Pseudomonas putida KT2440 isoprenol strain with CRISPRi of PP_0368, PP_0528 and PP_0812 versus control

An isoprenol-producing Pseudomonas putida KT2440 strain here carries a CRISPR interference guide array against PP_0368 (an acyl-CoA dehydrogenase), PP_0528 and PP_0812, which encodes subunit II (CyoA) of the cytochrome bo3 ubiquinol oxidase. Whole-cell protein is compared with the study's control strain.

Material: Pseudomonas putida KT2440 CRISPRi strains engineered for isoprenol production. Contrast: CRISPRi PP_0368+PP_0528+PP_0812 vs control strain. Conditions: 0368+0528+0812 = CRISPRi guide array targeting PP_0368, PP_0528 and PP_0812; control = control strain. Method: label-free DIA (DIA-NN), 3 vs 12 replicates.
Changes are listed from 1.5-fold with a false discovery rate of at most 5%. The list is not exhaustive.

Of 1662 proteins compared, 92 were higher and 147 lower in “0368+0528+0812” than in “control”.

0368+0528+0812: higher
Gene	Accession	Protein	Fold change	Consistent replicates	q
pntAA	A0A140FVX4	proton-translocating NAD(P)(+) transhydrogenase	60-fold	3/3	2e-06
pntB	Q88RH4	NAD(P) transhydrogenase subunit beta	26-fold	3/3	1e-06
PP_5467	A0A140FW16	DUF945 family protein	5.3-fold	2/2	0.04
PP_3775	Q88GE9	Sarcosine oxidase	4.2-fold	3/3	0.0005
PP_3924	Q88G02	SCP2 domain-containing protein	4-fold	3/3	0.004
phnW	Q88KT0	2-aminoethylphosphonate--pyruvate transaminase	3.8-fold	3/3	0.003
PP_2380	Q88KB0	Transporter	3.6-fold	3/3	0.003
PP_3563	Q88H02	SCP domain-containing protein	3.6-fold	3/3	0.02
ccoO-I	Q88F48	Cytochrome c oxidase subunit, cbb3-type	3.5-fold	3/3	0.002
PP_0657	Q88Q41	Amino acid ABC transporter, periplasmic amino acid-binding protein	3.3-fold	3/3	0.04
urtB	Q88DI3	Urea ABC transporter	3.1-fold	3/3	0.04
ccoP-II	Q88F41	Cbb3-type cytochrome c oxidase subunit	3-fold	3/3	0.02
PP_2794	Q88J55	Oxidoreductase, short chain dehydrogenase/reductase family	2.8-fold	3/3	0.02
cioA	Q88E17	Ubiquinol oxidase subunit I, cyanide insensitive	2.8-fold	3/3	0.03
opdP	Q88PG7	Glycine-glutamate dipeptide porin	2.7-fold	3/3	0.02
PP_5329	Q88C54	Phosphate-binding protein	2.6-fold	3/3	0.008
fadB	Q88L02	Fatty acid oxidation complex subunit alpha	2.6-fold	3/3	6e-08
PP_3441	Q88HB9	BioF2-like acetyltransferase domain-containing protein	2.6-fold	3/3	0.01
PP_4594	Q88E72	Cystathionine gamma-synthase	2.5-fold	2/2	0.02
PP_3496	Q88H65	Endoribonuclease L-PSP	2.5-fold	3/3	2e-06
gtsA	Q88P38	Mannose/glucose ABC transporter, glucose-binding periplasmic protein	2.5-fold	3/3	5e-10
PP_0913	Q88PD7	Imelysin-like domain-containing protein	2.5-fold	3/3	7e-06
PP_4867	Q88DF8	Branched-chain amino acid ABC transporter, periplasmic amino acid-binding protein (BraC-like)	2.4-fold	3/3	2e-06
PP_5392	Q88BZ1	Beta-propeller fold lactonase family protein	2.4-fold	3/3	0.009
csiR	Q88IU1	DNA-binding transcriptional repressor	2.4-fold	2/2	0.04
PP_3582	Q88GY3	RND efflux transporter, outer membrane protein	2.4-fold	3/3	0.05
fadA	Q88L01	3-ketoacyl-CoA thiolase	2.3-fold	3/3	3e-08
PP_2793	Q88J56	Acyl-CoA dehydrogenase family protein	2.3-fold	3/3	0.01
PP_3527	Q88H38	Transcriptional regulator, TetR family	2.3-fold	3/3	0.0004
PP_3547	Q88H18	NAD(P)-binding oxidoreductase with NAD(P)-binding Rossmann-fold domain	2.3-fold	3/3	0.002
oprB-I	Q88P34	Carbohydrate-selective porin	2.3-fold	3/3	7e-07
oprG	Q88QI8	Outer membrane protein OprG	2.3-fold	3/3	0.006
PP_3491	Q88H70	3-hydroxyisobutyryl-CoA hydrolase	2.3-fold	3/3	0.008
cspD	Q88FS3	Cold shock-like protein CspD	2.2-fold	3/3	2e-05
dapF	Q88CF3	Diaminopimelate epimerase	2.2-fold	3/3	0.008
proC	Q88GE6	Pyrroline-5-carboxylate reductase	2.2-fold	3/3	0.003
adk	P0A136	Adenylate kinase	2.2-fold	3/3	3e-08
PP_4448	Q88EL4	Helicase HerA central domain-containing protein	2.1-fold	3/3	0.0003
cc	Q88RK3	Cytochrome c4	2.1-fold	3/3	0.03
gltI	Q88NY2	Glutamate / aspartate ABC transporter-periplasmic binding protein	2.1-fold	3/3	2e-08
urtA	Q88DI4	Urea ABC transporter, periplasmic protein	2.1-fold	3/3	7e-06
PP_2791	Q88J58	Aminoglycoside phosphotransferase	2.1-fold	3/3	0.05
regA	Q88PG2	Photosynthetic apparatus regulatory protein RegA	2.1-fold	3/3	6e-05
ilvE	Q88H54	Branched-chain-amino-acid aminotransferase	2.1-fold	3/3	7e-08
PP_2792	Q88J57	DUF6285 domain-containing protein	2-fold	3/3	0.001
phnX	Q88KT1	Phosphonoacetaldehyde hydrolase	2-fold	3/3	0.05
cobW	Q88H57	Protein CobW	1.9-fold	3/3	0.0005
PP_3492	Q88H69	Short-chain acyl-CoA dehydrogenase	1.9-fold	3/3	7e-06
PP_3431	Q88HC9	D-lactate dehydratase	1.9-fold	3/3	0.005
PP_0412	Q88QS6	Polyamine ABC transporter, periplasmic polyamine-binding protein	1.9-fold	3/3	0.02
PP_4949	Q88D78	Peptidase, TldD/PmbA family	1.9-fold	3/3	0.004
PP_2601	Q88JP8	Transcriptional regulator, IclR family	1.8-fold	3/3	0.02
ppnP	Q88F51	Pyrimidine/purine nucleoside phosphorylase	1.8-fold	3/3	0.0003
rbsB	Q88K38	Ribose ABC transporter, periplasmic ribose-binding subunit	1.8-fold	3/3	0.05
yhdW	Q88NB5	Amino-acid ABC transporter-binding protein YhdW	1.8-fold	3/3	7e-05
artJ	Q88R52	L-arginine ABC transporter-periplasmic binding subunit	1.8-fold	3/3	0.0002
PP_0765	Q88PT3	Adhesin	1.8-fold	3/3	0.007
atpC	Q88BX5	ATP synthase epsilon chain	1.8-fold	3/3	4e-05
gtsB	Q88P37	Mannose/glucose ABC transporter, permease protein	1.8-fold	3/3	0.0003
cbcX	Q88R38	Choline / betaine / carnitine ABC transporter-substrate binding protein	1.8-fold	3/3	0.007
PP_0287	Q88R47	AsmA domain-containing protein	1.7-fold	3/3	0.03
sbp-I	Q88EZ5	Sulfate ABC transporter	1.7-fold	3/3	7e-05
PP_0111	Q88RL8	Electron transport protein SCO1/SenC	1.7-fold	3/3	0.02
atpA	Q88BX2	ATP synthase subunit alpha	1.7-fold	3/3	6e-08
atpF	Q88BX0	ATP synthase subunit b	1.7-fold	3/3	1e-05
gpx	Q88LQ5	Glutathione peroxidase	1.7-fold	2/2	0.05
gtsC	Q88P36	Mannose/glucose ABC transporter, permease protein	1.7-fold	3/3	0.01
PP_4817	Q88DK8	MaoC domain protein	1.7-fold	3/3	0.004
atpD	Q88BX4	ATP synthase subunit beta	1.7-fold	3/3	4e-07
PP_3443	Q88HB7	Glyceraldehyde-3-phosphate dehydrogenase	1.7-fold	3/3	0.0001
gntT	Q88HE3	D-gluconate transporter	1.6-fold	3/3	0.03
atpG	Q88BX3	ATP synthase gamma chain	1.6-fold	3/3	2e-05
mcpQ	Q88D09	Methyl-accepting chemotaxis protein McpQ	1.6-fold	3/3	0.01
atpH	Q88BX1	ATP synthase subunit delta	1.6-fold	3/3	0.01
petA	Q88N95	Ubiquinol-cytochrome c reductase iron-sulfur subunit	1.6-fold	3/3	0.0008
gltJ	Q88NY3	Glutamate / aspartate ABC transporter-permease subunit	1.6-fold	3/3	0.01
PP_4203	Q88F95	Electron transfer flavoprotein-ubiquinone oxidoreductase	1.6-fold	3/3	0.0002
PP_5156	Q88CM4	DUF4399 domain-containing protein	1.6-fold	3/3	0.003
pgm	Q88GY7	Phosphoglucomutase	1.6-fold	3/3	0.0002
PP_2084	Q88L51	Putative 4-hydroxy-4-methyl-2-oxoglutarate aldolase	1.6-fold	3/3	0.0009
metQ	Q88RL7	Methionine ABC transporter, periplasmic binding protein	1.6-fold	3/3	0.04
purT	Q88MW1	Formate-dependent phosphoribosylglycinamide formyltransferase	1.6-fold	3/3	3e-06
PP_5024	Q88D05	Amino acid ABC transporter, periplasmic amino acid-binding protein	1.6-fold	3/3	1e-05
PP_1230	Q88NH9	DUF945 domain-containing protein	1.6-fold	3/3	0.007
gapB	Q88KZ0	Glyceraldehyde-3-phosphate dehydrogenase	1.6-fold	3/3	7e-06
spuD	Q88CJ9	Spermidine/putrescine ABC transporter-periplasmic subunit	1.6-fold	3/3	3e-05
ansB	Q88K39	Glutaminase-asparaginase	1.6-fold	3/3	0.01
thiG	Q88CS6	Thiazole synthase	1.5-fold	3/3	0.008
purE	Q88C47	N5-carboxyaminoimidazole ribonucleotide mutase	1.5-fold	3/3	0.001
PP_1726	Q88M48	ABC transporter, periplasmic binding protein	1.5-fold	3/3	0.01
PP_0591	Q88QA3	Adenine deaminase	1.5-fold	3/3	0.008
PP_5279	Q88CA2	(S)-ureidoglycine aminohydrolase cupin domain-containing protein	1.5-fold	3/3	0.04

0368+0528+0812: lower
Gene	Protein id	Description	Fold change	Consistent replicates	q
hexR	Q88P32	HTH-type transcriptional regulator HexR	49-fold	2/2	2e-05
cyoA	Q88PN7	Ubiquinol oxidase subunit 2	20-fold	2/2	1e-07
PP_2663	Q88JI6	GfdT protein	14-fold	2/2	2e-06
recN	Q88DU0	DNA repair protein RecN	10-fold	2/2	9e-05
PP_4856	Q88DG9	Bacterioferritin	8.9-fold	2/2	0.0002
PP_3288	Q88HR5	Universal stress protein family	8.9-fold	2/2	0.01
PP_4938	Q88D89	Glycosyl transferase	7.6-fold	2/2	0.001
PP_1272	Q88NE0	Multidrug efflux MFS membrane fusion protein	7.5-fold	2/2	4e-07
emrA	Q88H16	Multidrug efflux transport system-membrane fusion protein	6.4-fold	2/2	9e-06
PP_2161	Q88KX8	Chromosome partitioning protein ParA	6.1-fold	2/2	0.02
ureA	Q88J06	Urease subunit gamma	5.9-fold	2/2	0.006
pqqB	Q88QV5	Coenzyme PQQ synthesis protein B	4.6-fold	3/3	2e-07
puuE	Q88F13	Allantoinase	4.4-fold	3/3	5e-07
ureC	Q88J04	Urease subunit alpha	4.3-fold	3/3	6e-05
dusA	Q88KX0	tRNA-dihydrouridine(20/20a) synthase	4.3-fold	2/2	0.04
gcvP1	Q88P65	Glycine dehydrogenase (decarboxylating) 1	4.3-fold	3/3	7e-06
PP_3174	Q88I28	Oxidoreductase	4.2-fold	2/2	0.001
PP_1795	Q88LY1	Uncharacterized protein	4.1-fold	2/2	0.0004
flgL	Q88ES3	Flagellar hook-associated protein FlgL	3.9-fold	3/3	0.004
sucD	Q88FB3	Succinate--CoA ligase	3.8-fold	3/3	1e-10
sucC	Q88FB2	Succinate--CoA ligase [ADP-forming] subunit beta	3.7-fold	3/3	1e-11
guaD	Q88F18	Guanine deaminase	3.7-fold	3/3	4e-05
PP_0375	Q88QV9	Prolyl oligopeptidase family protein	3.6-fold	2/2	0.001
PP_4911	Q88DB6	ABC-type transport auxiliary lipoprotein component domain-containing protein	3.6-fold	2/2	2e-06
nrdB	Q88NN0	Ribonucleoside-diphosphate reductase subunit beta	3.6-fold	3/3	9e-07
PP_3138	Q88I63	VirK domain protein	3.5-fold	2/2	0.04
acnA-I	Q88L24	Aconitate hydratase	3.5-fold	3/3	1e-07
PP_2356	Q88KD4	histidine kinase	3.4-fold	3/3	0.0001
PP_2668	Q88JI1	ABC efflux transporter, ATP-binding protein	3.4-fold	3/3	0.004
PP_0914	Q88PD6	GGDEF domain protein	3.3-fold	3/3	0.0004
cadA-III	Q88CP1	Cadmium translocating P-type ATPase	3.3-fold	2/2	0.02
PP_0596	Q88Q98	Omega-amino acid--pyruvate aminotransferase	3.2-fold	3/3	4e-07
fruK	Q88PQ4	Phosphofructokinase	3.2-fold	3/3	0.0001
PP_2140	Q88KZ8	PasA protein	3.1-fold	2/2	0.006
lipA	Q88DM5	Lipoyl synthase	3.1-fold	3/3	0.0001
pqqE	Q88QV8	PqqA peptide cyclase	3-fold	3/3	4e-06
selA	Q88QJ8	L-seryl-tRNA(Sec) selenium transferase	3-fold	2/2	0.02
trmJ	Q88PL1	tRNA (cytidine/uridine-2'-O-)-methyltransferase TrmJ	3-fold	3/3	0.003
kguE	Q88HH8	Epimerase	2.9-fold	3/3	1e-06
fruB	Q88PQ5	phosphoenolpyruvate--protein phosphotransferase	2.8-fold	3/3	3e-07
PP_2059	Q88L76	UPF0337 protein PP_2059	2.8-fold	2/2	0.01
PP_2187	Q88KV2	Universal stress protein family	2.8-fold	2/2	0.02
PP_1502	Q88MR7	OmpA family protein	2.8-fold	3/3	1e-06
tesB	Q88DR1	Acyl-CoA thioesterase II	2.8-fold	2/2	0.03
PP_0693	Q88Q05	Chromosome partitioning protein ParA	2.7-fold	2/2	0.005
algC	Q88C93	Phosphomannomutase/phosphoglucomutase	2.7-fold	3/3	3e-06
aldB-II	Q88JG9	Aldehyde dehydrogenase	2.7-fold	3/3	0.009
PP_2257	Q88KN3	Aerotaxis receptor	2.6-fold	3/3	0.0005
mmsA-I	Q88Q97	methylmalonate-semialdehyde dehydrogenase (CoA acylating)	2.6-fold	3/3	9e-05
PP_3100	Q88I99	Type VI secretion protein	2.6-fold	2/2	0.04
PP_5365	Q88C18	Fatty acid methyltransferase	2.6-fold	3/3	0.007
nfuA	Q88KB2	Fe/S biogenesis protein NfuA	2.6-fold	3/3	0.003
mnmA	Q88FR9	tRNA-specific 2-thiouridylase MnmA	2.6-fold	3/3	0.01
kguK	Q88HH9	2-ketogluconokinase	2.5-fold	3/3	3e-06
PP_4295	Q88F05	TetR family transcriptional regulator	2.5-fold	3/3	0.006
PP_3091	Q88IA8	ImcF-like family protein	2.5-fold	3/3	0.02
fliD	Q88ES7	Flagellar hook-associated protein 2	2.5-fold	3/3	0.0009
orn	Q88DC5	Oligoribonuclease	2.5-fold	2/2	0.03
PP_1821	Q88LV6	Glutathione S-transferase family protein	2.4-fold	3/3	0.0006
bktB	Q88GH0	Beta-ketothiolase BktB	2.4-fold	3/3	0.0008
erpA	Q88QQ5	Iron-sulfur cluster insertion protein ErpA	2.4-fold	2/2	0.006
pqqC	Q88QV6	Pyrroloquinoline-quinone synthase	2.4-fold	3/3	2e-06
PP_1389	Q88N27	Oxaloacetate decarboxylase	2.4-fold	2/2	0.005
glpK	Q88NX8	Glycerol kinase	2.3-fold	3/3	1e-06
bkdAB	Q88EQ1	Branched-chain alpha-keto acid dehydrogenase complex, beta subunit	2.3-fold	2/2	0.03
dnaA	P0A116	Chromosomal replication initiator protein DnaA	2.3-fold	3/3	0.008
PP_2666	Q88JI3	Rhodanese domain-containing protein	2.3-fold	3/3	0.003
ribA	Q88QH1	GTP cyclohydrolase-2	2.3-fold	3/3	0.005
astA-II	Q88EI2	Arginine N-succinyltransferase, subunit alpha	2.3-fold	3/3	0.007
rpsR	Q88DE9	Small ribosomal subunit protein bS18	2.3-fold	3/3	0.002
recQ	Q88EE9	ATP-dependent DNA helicase RecQ	2.2-fold	3/3	0.02
ftsE	Q88CS0	Cell division ATP-binding protein FtsE	2.2-fold	3/3	0.003
ydiJ	Q88EH0	D-2-hydroxyglutarate dehydrogenase	2.2-fold	2/2	0.008
pcaR	Q88N41	Transcription regulatory protein (Pca regulon)	2.2-fold	3/3	0.0001
mutM	Q88CQ5	Formamidopyrimidine-DNA glycosylase	2.1-fold	3/3	0.0002
trx	Q88QI2	Thioredoxin	2.1-fold	3/3	0.02
PP_3140	Q88I61	Glycosyl transferase, group 2 family protein	2.1-fold	3/3	0.03
nuoH	Q88FH1	NADH-quinone oxidoreductase subunit H	2.1-fold	3/3	0.001
PP_3691	Q88GN0	DNA helicase-related protein	2.1-fold	3/3	0.04
PP_1078	Q88NX5	ABC transporter, ATP-binding protein	2-fold	3/3	0.004
fruA	Q88PQ3	protein-N(pi)-phosphohistidine--D-fructose phosphotransferase	2-fold	3/3	0.02
hflX	Q88DD4	GTPase HflX	2-fold	3/3	0.0002
phoU	Q88C58	Phosphate-specific transport system accessory protein PhoU	2-fold	2/2	0.02
PP_0725	Q88PX3	Conserved hypothetical TPR repeat protein	2-fold	3/3	0.04
spuC-II	Q88CJ8	Polyamine:pyruvate transaminase	1.9-fold	3/3	0.0009
PP_4017	Q88FR6	JmjC domain-containing protein	1.9-fold	3/3	0.004
ybiT	Q88IR3	ATP-binding component of a transport system	1.9-fold	3/3	9e-06
ygaU	Q88R76	Regulator of murein cross-linking	1.9-fold	3/3	0.0001
PP_3806	Q88GB8	Hydrolase, isochorismatase family	1.9-fold	3/3	0.009
PP_3186	Q88I16	Aminopyrimidine aminohydrolase	1.9-fold	3/3	0.01
ppiC-II	Q88IC0	Peptidyl-prolyl cis-trans isomerase C (Rotamase C)	1.9-fold	3/3	0.02
murF	Q88N80	UDP-N-acetylmuramoyl-tripeptide--D-alanyl-D-alanine ligase	1.9-fold	3/3	0.03
ribE	Q88QH8	Riboflavin synthase	1.9-fold	3/3	0.04
ftsZ	Q59692	Cell division protein FtsZ	1.9-fold	3/3	3e-05
uvrB	Q88LF9	UvrABC system protein B	1.9-fold	3/3	0.01
PP_2364	Q88KC6	Peptidase M14 carboxypeptidase A domain-containing protein	1.9-fold	3/3	0.009
PP_1232	Q88NH7	Putative beta-barrel assembly-enhancing protease	1.8-fold	3/3	0.003
cysD	Q88NA9	Sulfate adenylyltransferase subunit 2	1.8-fold	3/3	0.02
puuD	Q88IA0	Uricase/urate oxidase	1.8-fold	3/3	0.01
lon-II	Q88KI8	Lon protease	1.8-fold	3/3	4e-07
rpmA	Q88Q09	Large ribosomal subunit protein bL27	1.8-fold	3/3	0.02
PP_2907	Q88IU2	DNA-binding response regulator	1.7-fold	3/3	0.0008
xdhB	Q88F20	Xanthine dehydrogenase subunit XdhB	1.7-fold	3/3	0.03
mlaF	Q88P94	Phospholipid ABC transporter ATP-binding subunit	1.7-fold	3/3	0.02
PP_1191	Q88NL6	Dual-specificity RNA pseudouridine synthase RluF	1.7-fold	3/3	0.005
deaD	Q88LR1	ATP-dependent RNA helicase DeaD	1.7-fold	3/3	0.002
queA	Q88PL8	S-adenosylmethionine:tRNA ribosyltransferase-isomerase	1.7-fold	3/3	0.04
rhlE	Q88D48	ATP-dependent RNA helicase RhlE	1.7-fold	3/3	1e-06
ycfJ	Q88PL3	Regulator of flagellation	1.7-fold	3/3	4e-05
PP_0576	Q88QB8	Lipoprotein	1.7-fold	3/3	0.03
rlmL	Q88L39	Ribosomal RNA large subunit methyltransferase K/L	1.7-fold	3/3	0.002
PP_1291	Q88NC1	PhoH family protein	1.7-fold	3/3	0.0006
nuoE	Q88FH4	NADH-quinone oxidoreductase subunit E	1.7-fold	3/3	0.04
PP_0017	Q88RW2	Transcriptional regulator	1.7-fold	3/3	0.0008
PP_0088	Q88RP1	Alkanal monooxygenase	1.7-fold	3/3	0.01
mfd	Q88KZ1	Transcription-repair-coupling factor	1.7-fold	3/3	0.007
cysA	Q88CL2	Sulfate/thiosulfate import ATP-binding protein CysA	1.7-fold	3/3	0.02
rpoZ	Q88C82	DNA-directed RNA polymerase subunit omega	1.7-fold	3/3	0.01
sucA	Q88FA9	oxoglutarate dehydrogenase (succinyl-transferring)	1.6-fold	3/3	2e-05
cra	Q88PQ6	Catabolite repressor-activator, DNA-binding transcriptional dual regulator	1.6-fold	3/3	0.002
nuoC	Q88FH5	NADH-quinone oxidoreductase subunit C/D	1.6-fold	3/3	2e-06
PP_4944	Q88D83	Carbamoyltransferase	1.6-fold	3/3	0.01
ptxS	Q88HH7	HTH-type transcriptional regulator PtxS	1.6-fold	3/3	0.007
PP_5112	Q88CR8	Processin peptidase	1.6-fold	3/3	0.007
folD2	Q88KM5	Bifunctional protein FolD 2	1.6-fold	3/3	0.005
spuB	Q88CJ7	Glutamylpolyamine synthetase	1.6-fold	3/3	0.0001
ptxD	Q88HI1	Phosphonate dehydrogenase	1.5-fold	3/3	0.006
iscU	Q88PK7	Iron-sulfur cluster assembly scaffold protein IscU	1.5-fold	3/3	0.05
sucB	Q88FB0	Dihydrolipoyllysine-residue succinyltransferase component of 2-oxoglutarate dehydrogenase complex	1.5-fold	3/3	4e-07
PP_3693	Q88GM8	Transcriptional regulator MvaT, P16 subunit	1.5-fold	3/3	0.02
PP_2182	Q88KV7	ProQ/FinO domain-containing protein	1.5-fold	3/3	0.02
hisF	Q88R41	Imidazole glycerol phosphate synthase subunit HisF	1.5-fold	3/3	0.006
ygiF	Q88CJ4	Thiamine triphosphatase	1.5-fold	3/3	0.002
thiI	Q88CY4	tRNA sulfurtransferase	1.5-fold	2/2	0.04

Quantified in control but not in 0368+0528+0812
Gene	Accession	Protein	Replicates detected
PP_0368	Q88QW6	Acyl-CoA dehydrogenase	12/12
cyoB	Q88PN6	Cytochrome bo(3) ubiquinol oxidase subunit 1	12/12
PP_1399	Q88N17	Heme utilization protein	12/12
rpmI	Q88K25	Large ribosomal subunit protein bL35	10/12
PP_5700	A0A140FWQ2	Ribosomal subunit interface protein	12/12
cspA-I	Q88MP8	Major cold shock protein	11/12
PP_4943	Q88D84	Glycosyl transferase	12/12
PP_1398	Q88N18	Flavin reductase like domain-containing protein	12/12
agmR	Q88JI4	Glycerol metabolism activator	11/12
dadX	Q88CB2	Alanine racemase, catabolic	12/12
nicB	Q88FX8	Nicotinate dehydrogenase subunit B	12/12
PP_2232	Q88KQ8	XRE family transcriptional regulator	10/12
tusD	Q88FT9	Sulfur transfer protein complex, TusD subunit	10/12

CyoA drops about twentyfold, and PP_0368 and CyoB are not detected in the test strain, consistent with repression of the targets. Alternative terminal oxidases, including cbb3-type cytochrome c oxidase subunits and the cyanide-insensitive oxidase CioA, rise, as does the membrane transhydrogenase PntAA/PntB, while the regulator HexR falls sharply.